Caenorhabditis elegans C-type LECtin (clec-218)

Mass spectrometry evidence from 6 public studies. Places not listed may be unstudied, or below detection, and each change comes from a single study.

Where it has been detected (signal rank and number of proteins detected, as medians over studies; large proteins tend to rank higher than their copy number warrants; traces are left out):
intestine	rank 760 of 1800 (1 study)
whole organism	rank 2300 of 4400 (2 studies, 2200 to 2400)
young adult	rank 3400 of 4900 (1 study)

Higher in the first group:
whole L1 larvae of Caenorhabditis elegans (wild type N2); UV-B (60 mJ/cm2, 6 h) vs mock treatment: 3.2× (n=5)
whole L1 larvae of Caenorhabditis elegans lin-52(n771) mutants; UV-B (60 mJ/cm2, 6 h) vs mock treatment: 1.7× (n=5)
whole adult Caenorhabditis elegans worms fed E. coli HT115; ncl-1 RNAi vs control RNAi at adult day 2: 3.1× (n=5)